Toxoplasma gondii TGGT1_224110 – putative adhesion regulating molecule region protein

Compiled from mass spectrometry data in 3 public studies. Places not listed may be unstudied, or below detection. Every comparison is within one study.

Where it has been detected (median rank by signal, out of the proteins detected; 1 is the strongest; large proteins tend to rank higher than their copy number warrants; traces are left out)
  tachyzoites	no. 1500 of 4800 (2 studies, 1200 to 1900)
  cultured cells	no. 1700 of 2600 (1 study)

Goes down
  iron depletion (deferoxamine) vs control, in Toxoplasma gondii GT1 tachyzoites purified from infected human foreskin fibroblast cultures: 1.5-fold (n=3)